## ZMO1392 – DUF2141 domain-containing protein, Zymomonas mobilis

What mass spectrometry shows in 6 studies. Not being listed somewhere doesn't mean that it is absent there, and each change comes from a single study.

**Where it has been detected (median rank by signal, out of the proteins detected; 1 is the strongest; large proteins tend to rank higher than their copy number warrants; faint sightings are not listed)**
• cultured cells | #780 of 1500 (6 studies, 620 to 890)

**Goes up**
• cellobiose-adapted growth vs glucose growth [cell pellets of Zymomonas mobilis ZM4 expressing Caulobacter crescentus glycosyl hydrolase GH3]: 6-fold (n=3)
• sucrose-adapted growth vs glucose growth [cell pellets of Zymomonas mobilis ZM4 expressing Caulobacter crescentus glycosyl hydrolase GH3]: 2.6-fold (n=3)
• 0.8 M ethanol vs untreated minimal medium [Zymomonas mobilis ZM4 cultures grown anaerobically]: 1.6-fold (n=3)
• 0.1 M isobutanol vs untreated minimal medium [Zymomonas mobilis ZM4 cultures grown anaerobically]: 1.8-fold (n=4)
• 0.15 M isobutanol vs untreated minimal medium [Zymomonas mobilis ZM4 cultures grown anaerobically]: 2.4-fold (n=4)

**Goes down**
• aerobic vs anaerobic growth, rich medium, growth phase [Zymomonas mobilis ZM4 cells grown in rich medium with glucose]: 1.6-fold (n=3)